# Arabidopsis thaliana Ribulose bisphosphate carboxylase/oxygenase activase, chloroplastic (At1g73110) [AT1G73110]

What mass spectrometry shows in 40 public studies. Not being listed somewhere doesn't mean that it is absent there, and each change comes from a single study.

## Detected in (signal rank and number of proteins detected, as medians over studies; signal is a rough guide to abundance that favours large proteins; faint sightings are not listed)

* seedling  #980 of 3800 (15 studies, middle half 650 to 1400)
* seedling (Arabidopsis thaliana with Actinacidiphila cocklensis)  #910 of 2400 (1 study)
* seedling (Arabidopsis thaliana with Actinacidiphila bryophytorum)  #910 of 2400 (1 study)
* leaf  #1100 of 2700 (10 studies, middle half 840 to 1400)
* shoot  #1500 of 4800 (4 studies, 110 to 1700)
* rosette  #1400 of 4000 (2 studies, 1300 to 1500)
* whole plant  #1700 of 4500 (4 studies, 1300 to 2500)
* leaf epidermis (Arabidopsis thaliana with Fusarium graminearum)  #1900 of 3600 (1 study)
* leaf epidermis  #2500 of 3700 (1 study)

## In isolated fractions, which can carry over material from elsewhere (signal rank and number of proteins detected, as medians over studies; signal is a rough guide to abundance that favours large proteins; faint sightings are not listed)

* cultured cells, clathrin-coated vesicles  #1000 of 3400 (1 study)

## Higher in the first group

* 24 h white light vs 0 h (etiolated) — whole seedlings of Arabidopsis thaliana Col-0 grown 3 days in the dark — 5× (n=3)
* 48 h white light vs 0 h (etiolated) — whole seedlings of Arabidopsis thaliana Col-0 grown 3 days in the dark — 8.8× (n=3)
* 72 h white light vs 0 h (etiolated) — whole seedlings of Arabidopsis thaliana Col-0 grown 3 days in the dark — 8.8× (n=3)
* 96 h white light vs 0 h (etiolated) — whole seedlings of Arabidopsis thaliana Col-0 grown 3 days in the dark — 10× (n=3)

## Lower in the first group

* pNHP1 line vs wild type — leaves of 28-day-old Arabidopsis thaliana plants — 1.7× (n=3)
* pNHP2 line vs wild type — leaves of 28-day-old Arabidopsis thaliana plants — 1.8× (n=3)
* gun1-101 clpc1 double mutant (20 days) vs wild type (11 days) — seedlings of Arabidopsis thaliana Col-0 — 1.6× (n=3)
* 150 mM NaCl for 2 days vs untreated, in Col-0 — seedlings of Arabidopsis thaliana Col-0 — 1.7× (n=3)
* var1-1 mutant vs wild type, under cold stress at 12 °C — whole Arabidopsis thaliana plants — 1.7× (n=3)
* proUBQ10::sfGFP-MfnG (OMY-producing) vs wild type — shoots of 14-day-old Arabidopsis thaliana seedlings grown on MS Gelzan plates — 1.6× (n=3)
* nitrogen starvation vs control with nitrogen — Arabidopsis thaliana Col-0 plants — 2.3× (n=4)
* carbon starvation vs control with carbon, in atg5 knockout — Arabidopsis thaliana plants — 4.1× (n=4)
* nitrogen starvation vs control with nitrogen, in atg5 knockout — Arabidopsis thaliana plants — 8.6× (n=4)
* carbon starvation vs control with carbon, in atg7 knockout — Arabidopsis thaliana plants — 3.2× (n=4); this study has 3 more such comparisons

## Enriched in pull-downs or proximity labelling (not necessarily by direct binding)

* YFP-PAD4 pull-down vs YFP alone — GFP-trap pull-downs from rosette leaves of Arabidopsis thaliana 6 h after Pf0-1 avrRps4 infiltration — 9.6× (n=4)
* SAG101-YFP pull-down vs YFP alone — GFP-trap pull-downs from rosette leaves of Arabidopsis thaliana 6 h after Pf0-1 avrRps4 infiltration — 8.3× (n=4)
* SWP73A-YFP pull-down vs YFP-only control — anti-GFP pull-downs from three-week-old Arabidopsis thaliana plants — 5.8× (n=6)
* SWP73B-YFP pull-down vs YFP-only control — anti-GFP pull-downs from three-week-old Arabidopsis thaliana plants — 3.7× (n=6)
* AtMC3-GFP pull-down vs wild-type (no GFP) pull-down, both well-watered — anti-GFP pull-downs from 3-week-old Arabidopsis thaliana plants — 3.3× (n=4)